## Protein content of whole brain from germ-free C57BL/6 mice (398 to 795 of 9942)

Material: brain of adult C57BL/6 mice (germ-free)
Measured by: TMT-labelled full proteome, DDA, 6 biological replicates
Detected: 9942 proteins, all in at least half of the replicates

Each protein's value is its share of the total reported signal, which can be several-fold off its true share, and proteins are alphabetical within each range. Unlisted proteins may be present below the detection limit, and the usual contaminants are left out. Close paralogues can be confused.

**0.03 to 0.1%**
gene,accession,description
Ablim1,Q8K4G5,Actin-binding LIM protein 1
Acot7,Q91V12,Cytosolic acyl coenzyme A thioester hydrolase
Actr3,Q99JY9,Actin-related protein 3
Add2,Q9QYB8,Beta-adducin
Agap2,Q3UHD9,"Arf-GAP with GTPase, ANK repeat and PH domain-containing protein 2"
Agl,F8VPN4,Glycogen debranching enzyme
Alcam,Q61490,CD166 antigen
Aldh1a1,P24549,Aldehyde dehydrogenase 1A1
Aldh2,P47738,"Aldehyde dehydrogenase, mitochondrial"
Arg1,Q61176,Arginase-1
Atp6v1d,P57746,V-type proton ATPase subunit D
Atp8a1,P70704,Phospholipid-transporting ATPase IA
Auh,Q9JLZ3,"Methylglutaconyl-CoA hydratase, mitochondrial"
Bcan,Q61361,Brevican core protein
Cacna2d1,O08532,Voltage-dependent calcium channel subunit alpha-2/delta-1
Cadm2,Q8BLQ9,Cell adhesion molecule 2
Cadm3,Q99N28,Cell adhesion molecule 3
Cadm4,Q8R464,Cell adhesion molecule 4
Cap2,Q9CYT6,Adenylyl cyclase-associated protein 2
Cdc42,P60766,Cell division control protein 42 homolog
Cep170,Q6A065,Centrosomal protein of 170 kDa
Clasp2,Q8BRT1,CLIP-associating protein 2
Clip1,Q922J3,CAP-Gly domain-containing linker protein 1
Clip2,Q9Z0H8,CAP-Gly domain-containing linker protein 2
Cltb,Q6IRU5,Clathrin light chain B
Coro1a,O89053,Coronin-1A
Coro1b,Q9WUM3,Coronin-1B
Cox5a,P12787,"Cytochrome c oxidase subunit 5A, mitochondrial"
Cox7a2,P48771,"Cytochrome c oxidase subunit 7A2, mitochondrial"
Cracdl,E9Q3M9,Capping protein-inhibiting regulator of actin-like
Ctbp1,O88712,C-terminal-binding protein 1
Ctnnd2,O35927,Catenin delta-2
Cycs,P62897,"Cytochrome c, somatic"
Dars1,Q922B2,"Aspartate--tRNA ligase, cytoplasmic"
Dbi,P31786,Acyl-CoA-binding protein
Ddah1,Q9CWS0,"N(G),N(G)-dimethylarginine dimethylaminohydrolase 1"
Ddb1,Q3U1J4,DNA damage-binding protein 1
Ddx1,Q91VR5,ATP-dependent RNA helicase DDX1
Dnajc6,Q80TZ3,Auxilin
Dpysl3,Q62188,Dihydropyrimidinase-related protein 3
Dpysl4,O35098,Dihydropyrimidinase-related protein 4
Dpysl5,Q9EQF6,Dihydropyrimidinase-related protein 5
Dynll1,P63168,"Dynein light chain 1, cytoplasmic"
Echs1,Q8BH95,"Enoyl-CoA hydratase, mitochondrial"
Eef1b,O70251,Elongation factor 1-beta
Eif4b,Q8BGD9,Eukaryotic translation initiation factor 4B
Eif5a2,Q8BGY2,Eukaryotic translation initiation factor 5A-2
Etfa,Q99LC5,"Electron transfer flavoprotein subunit alpha, mitochondrial"
Fkbp1a,P26883,Peptidyl-prolyl cis-trans isomerase FKBP1A
Fkbp4,P30416,Peptidyl-prolyl cis-trans isomerase FKBP4
Fscn1,Q61553,Fascin
Gda,Q9R111,Guanine deaminase
Gdi2,Q61598,Rab GDP dissociation inhibitor beta
Gnai2,P08752,Guanine nucleotide-binding protein G(i) subunit alpha-2
Gnaq,P21279,Guanine nucleotide-binding protein G(q) subunit alpha
Gphn,Q8BUV3,Gephyrin
Gpm6b,P35803,Neuronal membrane glycoprotein M6-b
Hadhb,Q99JY0,"Trifunctional enzyme subunit beta, mitochondrial"
Hip1r,Q9JKY5,Huntingtin-interacting protein 1-related protein
Hnrnpl,Q8R081,Heterogeneous nuclear ribonucleoprotein L
Hnrnpul2,Q00PI9,Heterogeneous nuclear ribonucleoprotein U-like protein 2
Hpca,P84075,Neuron-specific calcium-binding protein hippocalcin
Idh1,O88844,Isocitrate dehydrogenase [NADP] cytoplasmic
Idh2,P54071,"Isocitrate dehydrogenase [NADP], mitochondrial"
Idh3g,P70404,"Isocitrate dehydrogenase [NAD] subunit gamma 1, mitochondrial"
Impa1,O55023,Inositol monophosphatase 1
Iqsec1,Q8R0S2,IQ motif and SEC7 domain-containing protein 1
Iqsec2,Q5DU25,IQ motif and SEC7 domain-containing protein 2
Itsn1,Q9Z0R4,Intersectin-1
Kif1a,P33173,Kinesin-like protein KIF1A
Lamb2,Q61292,Laminin subunit beta-2
Lancl2,Q9JJK2,LanC-like protein 2
Lsamp,Q8BLK3,Limbic system-associated membrane protein
Madd,Q80U28,MAP kinase-activating death domain protein
Map7d2,A2AG50,MAP7 domain-containing protein 2
Msn,P26041,Moesin
Mtcl3,Q6NZL0,Microtubule cross-linking factor 3
Napg,Q9CWZ7,Gamma-soluble NSF attachment protein
Nbea,Q9EPN1,Neurobeachin
Ncam2,O35136,Neural cell adhesion molecule 2
Ndufa2,Q9CQ75,NADH dehydrogenase [ubiquinone] 1 alpha subcomplex subunit 2
Ndufa6,Q9CQZ5,NADH dehydrogenase [ubiquinone] 1 alpha subcomplex subunit 6
Ndufa9,Q9DC69,"NADH dehydrogenase [ubiquinone] 1 alpha subcomplex subunit 9, mitochondrial"
Ndufs2,Q91WD5,"NADH dehydrogenase [ubiquinone] iron-sulfur protein 2, mitochondrial"
Nf1,Q04690,Neurofibromin
Nnt,Q61941,"NAD(P) transhydrogenase, mitochondrial"
Nono,Q99K48,Non-POU domain-containing octamer-binding protein
Nrxn1,Q9CS84,Neurexin-1
Pak1,O88643,Serine/threonine-protein kinase PAK 1
Pcbp1,P60335,Poly(rC)-binding protein 1
Pgm1,Q9D0F9,Phosphoglucomutase-1
Pgm2l1,Q8CAA7,"Glucose 1,6-bisphosphate synthase"
Phb1,P67778,Prohibitin 1
Phgdh,Q61753,D-3-phosphoglycerate dehydrogenase
Pi4ka,E9Q3L2,Phosphatidylinositol 4-kinase alpha
Pitpna,P53810,Phosphatidylinositol transfer protein alpha isoform
Ppp2ca,P63330,Serine/threonine-protein phosphatase 2A catalytic subunit alpha isoform
Ppp3r1,Q63810,Calcineurin subunit B type 1
Prdx3,P20108,"Thioredoxin-dependent peroxide reductase, mitochondrial"
Prepl,Q8C167,Prolyl endopeptidase-like
Prkaca,P05132,cAMP-dependent protein kinase catalytic subunit alpha
Prrc2c,Q3TLH4,Protein PRRC2C
Psip1,Q99JF8,PC4 and SFRS1-interacting protein
Psma3,O70435,Proteasome subunit alpha type-3
Psma4,Q9R1P0,Proteasome subunit alpha type-4
Psmc3,O88685,26S proteasome regulatory subunit 6A
Psmd1,Q3TXS7,26S proteasome non-ATPase regulatory subunit 1
Psmd2,Q8VDM4,26S proteasome non-ATPase regulatory subunit 2
Ptpn11,P35235,Tyrosine-protein phosphatase non-receptor type 11
Qdpr,Q8BVI4,Dihydropteridine reductase
Ranbp2,Q9ERU9,E3 SUMO-protein ligase RanBP2
Rph3a,P47708,Rabphilin-3A
Rpl4,Q9D8E6,Large ribosomal subunit protein uL4
Rpl7,P14148,Large ribosomal subunit protein uL30
Rps16,P14131,Small ribosomal subunit protein uS9
Rps24,P62849,Small ribosomal subunit protein eS24
Rtn4,Q99P72,Reticulon-4
Rufy3,Q9D394,Protein RUFY3
Safb,D3YXK2,Scaffold attachment factor B1
Sbf1,Q6ZPE2,Myotubularin-related protein 5
Scn2a,B1AWN6,Sodium channel protein type 2 subunit alpha
Scrn1,Q9CZC8,Secernin-1
Septin9,Q80UG5,Septin-9
Sgip1,Q8VD37,SH3-containing GRB2-like protein 3-interacting protein 1
Shank3,Q4ACU6,SH3 and multiple ankyrin repeat domains protein 3
Slc17a7,Q3TXX4,Vesicular glutamate transporter 1
Slc25a22,Q9D6M3,Mitochondrial glutamate carrier 1
Slc6a11,P31650,Sodium- and chloride-dependent GABA transporter 3
Slc8a2,Q8K596,Sodium/calcium exchanger 2
Sorbs2,Q3UTJ2,Sorbin and SH3 domain-containing protein 2
Sptbn4,E9PX29,Spectrin beta chain
St13,Q99L47,Hsc70-interacting protein
Stx1a,O35526,Syntaxin-1A
Synpo,Q8CC35,Synaptopodin
Tcp1,P11983,T-complex protein 1 subunit alpha
Thy1,P01831,Thy-1 membrane glycoprotein
Tmod2,Q9JKK7,Tropomodulin-2
Tpp2,Q64514,Tripeptidyl-peptidase 2
Tpr,F6ZDS4,Nucleoprotein TPR
Trio,Q0KL02,Triple functional domain protein
Ubr4,A2AN08,E3 ubiquitin-protein ligase UBR4
Uqcrb,Q9D855,Cytochrome b-c1 complex subunit 7
Vapa,Q9WV55,Vesicle-associated membrane protein-associated protein A
Vcl,Q64727,Vinculin
Vps26b,Q8C0E2,Vacuolar protein sorting-associated protein 26B
Vps35,Q9EQH3,Vacuolar protein sorting-associated protein 35

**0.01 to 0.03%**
gene_name,protein_id,description
Aak1,Q3UHJ0,AP2-associated protein kinase 1
Acadl,P51174,"Long-chain specific acyl-CoA dehydrogenase, mitochondrial"
Acsbg1,Q99PU5,Long-chain-fatty-acid--CoA ligase ACSBG1
Actr1a,P61164,Alpha-centractin
Actr2,P61161,Actin-related protein 2
Acyp1,P56376,Acylphosphatase-1
Adam22,Q9R1V6,Disintegrin and metalloproteinase domain-containing protein 22
Add3,Q9QYB5,Gamma-adducin
Afdn,Q9QZQ1,Afadin
Afg3l2,Q8JZQ2,Mitochondrial inner membrane m-AAA protease component AFG3L2
Ahcy,P50247,Adenosylhomocysteinase
Akap5,D3YVF0,A-kinase anchor protein 5
Aldh6a1,Q9EQ20,"Methylmalonate-semialdehyde/malonate-semialdehyde dehydrogenase [acylating], mitochondrial"
Aldh7a1,Q9DBF1,Alpha-aminoadipic semialdehyde dehydrogenase
Ank1,Q02357,Ankyrin-1
Ap1b1,O35643,AP-1 complex subunit beta-1
Ap3d1,O54774,AP-3 complex subunit delta-1
Arfgap1,Q9EPJ9,ADP-ribosylation factor GTPase-activating protein 1
Arfgef2,A2A5R2,Brefeldin A-inhibited guanine nucleotide-exchange protein 2
Arhgdia,Q99PT1,Rho GDP-dissociation inhibitor 1
Arhgef7,Q9ES28,Rho guanine nucleotide exchange factor 7
Arrb1,Q8BWG8,Beta-arrestin-1
Ass1,P16460,Argininosuccinate synthase
Atad3a,Q925I1,ATPase family AAA domain-containing protein 3A
Atp6v1g2,Q9WTT4,V-type proton ATPase subunit G 2
Atp6v1h,Q8BVE3,V-type proton ATPase subunit H
Brsk1,Q5RJI5,Serine/threonine-protein kinase BRSK1
Btbd8,D3YUB6,BTB/POZ domain-containing protein 8
Camk2d,Q6PHZ2,Calcium/calmodulin-dependent protein kinase type II subunit delta
Cdc37,Q61081,Hsp90 co-chaperone Cdc37
Cdc42bpa,Q3UU96,Serine/threonine-protein kinase MRCK alpha
Cdc42bpb,Q7TT50,Serine/threonine-protein kinase MRCK beta
Cend1,Q9JKC6,Cell cycle exit and neuronal differentiation protein 1
Cep170b,Q80U49,Centrosomal protein of 170 kDa protein B
Chchd3,Q9CRB9,MICOS complex subunit Mic19
Chchd6,Q91VN4,MICOS complex subunit Mic25
Cisd1,Q91WS0,CDGSH iron-sulfur domain-containing protein 1
Clasp1,Q80TV8,CLIP-associating protein 1
Cntnap1,O54991,Contactin-associated protein 1
Copa,Q8CIE6,Coatomer subunit alpha
Crym,O54983,Ketimine reductase mu-crystallin
Csde1,Q91W50,Cold shock domain-containing protein E1
Ctnnd1,P30999,Catenin delta-1
Cul3,Q9JLV5,Cullin-3
Dclk1,Q9JLM8,Serine/threonine-protein kinase DCLK1
Dctn2,Q99KJ8,Dynactin subunit 2
Dctn3,Q9Z0Y1,Dynactin subunit 3
Ddah2,Q99LD8,Putative hydrolase DDAH2
Ddx39b,Q9Z1N5,Spliceosome RNA helicase Ddx39b
Ddx3x,Q62167,ATP-dependent RNA helicase DDX3X
Dhx9,O70133,ATP-dependent RNA helicase A
Dip2b,Q3UH60,Disco-interacting protein 2 homolog B
Dlg1,Q811D0,Disks large homolog 1
Dlg3,P70175,Disks large homolog 3
Dpp10,Q6NXK7,Inactive dipeptidyl peptidase 10
Dpp6,Q9Z218,A-type potassium channel modulatory protein DPP6
Dync1li1,Q8R1Q8,Cytoplasmic dynein 1 light intermediate chain 1
Efhd2,Q9D8Y0,EF-hand domain-containing protein D2
Ehd1,Q9WVK4,EH domain-containing protein 1
Eif3c,Q8R1B4,Eukaryotic translation initiation factor 3 subunit C
Eif4a1,P60843,Eukaryotic initiation factor 4A-I
Eif4g1,Q6NZJ6,Eukaryotic translation initiation factor 4 gamma 1
Eif4g3,Q80XI3,Eukaryotic translation initiation factor 4 gamma 3
Eif4h,Q9WUK2,Eukaryotic translation initiation factor 4H
Epn1,Q80VP1,Epsin-1
Eprs1,Q8CGC7,Bifunctional glutamate/proline--tRNA ligase
Eps15l1,Q60902,Epidermal growth factor receptor substrate 15-like 1
Erc1,Q99MI1,ELKS/Rab6-interacting/CAST family member 1
Etfb,Q9DCW4,Electron transfer flavoprotein subunit beta
Etfdh,Q921G7,"Electron transfer flavoprotein-ubiquinone oxidoreductase, mitochondrial"
Fabp5,Q05816,Fatty acid-binding protein 5
Farsb,Q9WUA2,Phenylalanine--tRNA ligase beta subunit
Flot1,O08917,Flotillin-1
Fubp1,Q91WJ8,Far upstream element-binding protein 1
Gabra1,P62812,Gamma-aminobutyric acid receptor subunit alpha-1
Ganab,Q8BHN3,Neutral alpha-glucosidase AB
Gars1,Q9CZD3,Glycine--tRNA ligase
Gcn1,E9PVA8,Stalled ribosome sensor GCN1
Git1,Q68FF6,ARF GTPase-activating protein GIT1
Gk,Q64516,Glycerol kinase
Glod4,Q9CPV4,Glyoxalase domain-containing protein 4
Glrx3,Q9CQM9,Glutaredoxin-3
Gmps,Q3THK7,GMP synthase [glutamine-hydrolyzing]
Gnai1,B2RSH2,Guanine nucleotide-binding protein G(i) subunit alpha-1
Gng12,Q9DAS9,Guanine nucleotide-binding protein G(I)/G(S)/G(O) subunit gamma-12
Gpr158,Q8C419,Metabotropic glycine receptor
Gria1,P23818,Glutamate receptor 1
Grm1,P97772,Metabotropic glutamate receptor 1
Grm3,Q9QYS2,Metabotropic glutamate receptor 3
Grpel1,Q99LP6,"GrpE protein homolog 1, mitochondrial"
Gsk3b,Q9WV60,Glycogen synthase kinase-3 beta
Gsn,P13020,Gelsolin
H1-0,P10922,Histone H1.0
H1-5,P43276,Histone H1.5
Hars1,Q61035,"Histidine--tRNA ligase, cytoplasmic"
Hdlbp,Q8VDJ3,Vigilin
Hmgb1,P63158,High mobility group protein B1
Hnrnpab,Q99020,Heterogeneous nuclear ribonucleoprotein A/B
Hspg2,Q05793,Basement membrane-specific heparan sulfate proteoglycan core protein
Htt,P42859,Huntingtin
Huwe1,Q7TMY8,E3 ubiquitin-protein ligase HUWE1
Hyou1,Q9JKR6,Hypoxia up-regulated protein 1
Icam5,Q60625,Intercellular adhesion molecule 5
Khsrp,Q3U0V1,Far upstream element-binding protein 2
Kif2a,P28740,Kinesin-like protein KIF2A
Kpnb1,P70168,Importin subunit beta-1
Ktn1,Q61595,Kinectin
L1cam,P11627,Neural cell adhesion molecule L1
Lamc1,P02468,Laminin subunit gamma-1
Lap3,Q9CPY7,Cytosol aminopeptidase
Lmnb2,P21619,Lamin-B2
Lonp1,Q8CGK3,"Lon protease homolog, mitochondrial"
M6pr,P24668,Cation-dependent mannose-6-phosphate receptor
Mapre3,Q6PER3,Microtubule-associated protein RP/EB family member 3
Mark2,Q05512,Serine/threonine-protein kinase MARK2
Mat2a,Q3THS6,S-adenosylmethionine synthase isoform type-2
Me1,P06801,NADP-dependent malic enzyme
Mical3,Q8CJ19,[F-actin]-monooxygenase MICAL3
Mif,P34884,Macrophage migration inhibitory factor
Mobp,Q9D2P8,Myelin-associated oligodendrocyte basic protein
Mpp2,Q9WV34,MAGUK p55 subfamily member 2
Mthfd1,Q922D8,"C-1-tetrahydrofolate synthase, cytoplasmic"
Mthfd1l,Q3V3R1,"Monofunctional C1-tetrahydrofolate synthase, mitochondrial"
Mtor,Q9JLN9,Serine/threonine-protein kinase mTOR
Myef2,Q8C854,Myelin expression factor 2
Myh11,O08638,Myosin-11
Myh14,Q6URW6,Myosin-14
Myo1d,Q5SYD0,Unconventional myosin-Id
Myo6,Q64331,Unconventional myosin-VI
Napa,Q9DB05,Alpha-soluble NSF attachment protein
Ncan,P55066,Neurocan core protein
Ndufa7,Q9Z1P6,NADH dehydrogenase [ubiquinone] 1 alpha subcomplex subunit 7
Ndufc2,Q9CQ54,NADH dehydrogenase [ubiquinone] 1 subunit C2
Ndufs5,Q99LY9,NADH dehydrogenase [ubiquinone] iron-sulfur protein 5
Ndufs8,Q8K3J1,"NADH dehydrogenase [ubiquinone] iron-sulfur protein 8, mitochondrial"
Ndufv2,Q9D6J6,"NADH dehydrogenase [ubiquinone] flavoprotein 2, mitochondrial"
Necap1,Q9CR95,Adaptin ear-binding coat-associated protein 1
Negr1,Q80Z24,Neuronal growth regulator 1
Nherf1,P70441,Na(+)/H(+) exchange regulatory cofactor NHE-RF1
Nme2,Q01768,Nucleoside diphosphate kinase B
Nrcam,Q810U4,Neuronal cell adhesion molecule
Nrgn,P60761,Neurogranin
Ntm,Q99PJ0,Neurotrimin
Nudc,O35685,Nuclear migration protein nudC
Ogdhl,E9Q7L0,oxoglutarate dehydrogenase (succinyl-transferring)
Omg,Q63912,Oligodendrocyte-myelin glycoprotein
Osbpl1a,Q91XL9,Oxysterol-binding protein-related protein 1
Pacs1,Q8K212,Phosphofurin acidic cluster sorting protein 1
Pafah1b2,Q61206,Platelet-activating factor acetylhydrolase IB subunit alpha2
Pcmt1,P23506,Protein-L-isoaspartate(D-aspartate) O-methyltransferase
Pde2a,Q922S4,"cGMP-dependent 3',5'-cyclic phosphodiesterase"
Pdia4,P08003,Protein disulfide-isomerase A4
Pdxp,P60487,Chronophin
Pfas,Q5SUR0,Phosphoribosylformylglycinamidine synthase
Pfn2,Q9JJV2,Profilin-2
Pgp,Q8CHP8,Glycerol-3-phosphate phosphatase
Phf24,Q80TL4,PHD finger protein 24
Pip5k1c,O70161,Phosphatidylinositol 4-phosphate 5-kinase type-1 gamma
Plcb4,Q91UZ1,"1-phosphatidylinositol 4,5-bisphosphate phosphodiesterase"
Plxna4,Q80UG2,Plexin-A4
Ppfia2,Q8BSS9,Liprin-alpha-2
Ppib,P24369,Peptidyl-prolyl cis-trans isomerase B
Ppp1r12a,Q9DBR7,Protein phosphatase 1 regulatory subunit 12A
Ppp1r1b,Q60829,Protein phosphatase 1 regulatory subunit 1B
Ppp1r7,Q3UM45,Protein phosphatase 1 regulatory subunit 7
Ppp1r9b,Q6R891,Neurabin-2
Ppp5c,Q60676,Serine/threonine-protein phosphatase 5
Prkca,P20444,Protein kinase C alpha type
Prpf8,Q99PV0,Pre-mRNA-processing-splicing factor 8
Prrt2,E9PUL5,Proline-rich transmembrane protein 2
Psap,Q61207,Prosaposin
Psat1,Q99K85,Phosphoserine aminotransferase
Psma1,Q9R1P4,Proteasome subunit alpha type-1
Psma6,Q9QUM9,Proteasome subunit alpha type-6
Psmb6,Q60692,Proteasome subunit beta type-6
Psmc1,P62192,26S proteasome regulatory subunit 4
Psmc2,P46471,26S proteasome regulatory subunit 7
Psmc5,P62196,26S proteasome regulatory subunit 8
Psmd14,O35593,26S proteasome non-ATPase regulatory subunit 14
Ptk2b,Q9QVP9,Protein-tyrosine kinase 2-beta
Ptprd,Q64487,Receptor-type tyrosine-protein phosphatase delta
Pura,P42669,Transcriptional activator protein Pur-alpha
Pzp,Q61838,Pregnancy zone protein
Rab11a,P62492,Ras-related protein Rab-11A
Rab6b,P61294,Ras-related protein Rab-6B
Rab7a,P51150,Ras-related protein Rab-7a
Rad23b,P54728,UV excision repair protein RAD23 homolog B
Rap1b,Q99JI6,Ras-related protein Rap-1b
Rapgef4,Q9EQZ6,Rap guanine nucleotide exchange factor 4
Rasal1,Q9Z268,RasGAP-activating-like protein 1
Rdx,P26043,Radixin
Rida,P52760,2-iminobutanoate/2-iminopropanoate deaminase
Rims1,Q99NE5,Regulating synaptic membrane exocytosis protein 1
Rogdi,Q3TDK6,Protein rogdi homolog
Rpl13,P47963,Large ribosomal subunit protein eL13
Rpl15,Q9CZM2,Large ribosomal subunit protein eL15
Rpl24,Q8BP67,Large ribosomal subunit protein eL24
Rpl3,P27659,Large ribosomal subunit protein uL3
Rpl7a,P12970,Large ribosomal subunit protein eL8
Rpl8,P62918,Large ribosomal subunit protein uL2
Rpn1,Q91YQ5,Dolichyl-diphosphooligosaccharide--protein glycosyltransferase subunit 1
Rps10,P63325,Small ribosomal subunit protein eS10
Rps11,P62281,Small ribosomal subunit protein uS17
Rps15a,P62245,Small ribosomal subunit protein uS8
Rps2,P25444,Small ribosomal subunit protein uS5
Rps6,P62754,Small ribosomal subunit protein eS6
Rps9,Q6ZWN5,Small ribosomal subunit protein uS4
Rtcb,Q99LF4,RNA-splicing ligase RtcB homolog
Samm50,Q8BGH2,Sorting and assembly machinery component 50 homolog
Sars1,P26638,"Serine--tRNA ligase, cytoplasmic"
Scamp1,Q8K021,Secretory carrier-associated membrane protein 1
Sec31a,Q3UPL0,Protein transport protein Sec31A
Septin3,Q9Z1S5,Neuronal-specific septin-3
Septin8,Q8CHH9,Septin-8
Serpina1a,P07758,Alpha-1-antitrypsin 1-1
Sh3bgrl3,Q91VW3,SH3 domain-binding glutamic acid-rich-like protein 3
Shank1,D3YZU1,SH3 and multiple ankyrin repeat domains protein 1
Shank2,Q80Z38,SH3 and multiple ankyrin repeat domains protein 2
Sipa1l1,Q8C0T5,Signal-induced proliferation-associated 1-like protein 1
Sirpa,P97797,Tyrosine-protein phosphatase non-receptor type substrate 1
Skt,A2AQ25,Sickle tail protein
Slc25a23,Q6GQS1,Mitochondrial adenyl nucleotide antiporter SLC25A23
Slc8a1,P70414,Sodium/calcium exchanger 1
Snd1,Q78PY7,Staphylococcal nuclease domain-containing protein 1
Snrnp200,Q6P4T2,U5 small nuclear ribonucleoprotein 200 kDa helicase
Snrnp70,Q62376,U1 small nuclear ribonucleoprotein 70 kDa
Srgap3,Q812A2,SLIT-ROBO Rho GTPase-activating protein 3
Ssb,P32067,Lupus La protein homolog
Stxbp5l,Q5DQR4,Syntaxin-binding protein 5-like
Sv2b,Q8BG39,Synaptic vesicle glycoprotein 2B
Taldo1,Q93092,Transaldolase
Tecr,Q9CY27,Very-long-chain enoyl-CoA reductase
Tfg,Q9Z1A1,TFG protein
Thop1,Q8C1A5,Thimet oligopeptidase
Timm44,O35857,Mitochondrial import inner membrane translocase subunit TIM44
Tjp1,P39447,Tight junction protein 1
Tmsb4x,P20065,Thymosin beta-4
Trim28,Q62318,Transcription intermediary factor 1-beta
Ttc7b,E9Q6P5,Tetratricopeptide repeat protein 7B
Txn,P10639,Thioredoxin
Ubxn6,Q99PL6,UBX domain-containing protein 6
Ugp2,Q91ZJ5,UTP--glucose-1-phosphate uridylyltransferase
Uqcrh,P99028,"Cytochrome b-c1 complex subunit 6, mitochondrial"
Uso1,Q9Z1Z0,General vesicular transport factor p115
Usp5,P56399,Ubiquitin carboxyl-terminal hydrolase 5
Vapb,Q9QY76,Vesicle-associated membrane protein-associated protein B
Vat1l,Q80TB8,Synaptic vesicle membrane protein VAT-1 homolog-like
Vps13c,Q8BX70,Intermembrane lipid transfer protein VPS13C
Wars1,P32921,"Tryptophan--tRNA ligase, cytoplasmic"
Wdr37,Q8CBE3,WD repeat-containing protein 37
Yars1,Q91WQ3,"Tyrosine--tRNA ligase, cytoplasmic"
Ywhab,Q9CQV8,14-3-3 protein beta/alpha